**LDBPK_260660 (t-SNARE coiled-coil homology domain-containing protein), Leishmania donovani**

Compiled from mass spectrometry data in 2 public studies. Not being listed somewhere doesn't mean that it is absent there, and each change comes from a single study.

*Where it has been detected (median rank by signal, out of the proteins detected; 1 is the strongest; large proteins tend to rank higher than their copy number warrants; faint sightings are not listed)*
- axenic amastigotes	#1500 of 2500 (1 study)
- cultured cells	#3100 of 5800 (2 studies, 2800 to 3400)

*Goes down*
- Leishmania donovani ornithine decarboxylase deletion (del-odc) promastigotes | 24 h putrescine starvation vs putrescine-supplemented 0 h | 1.4x (n=3)
- Leishmania donovani ornithine decarboxylase deletion (del-odc) promastigotes | 48 h putrescine starvation vs putrescine-supplemented 0 h | 1.6x (n=3)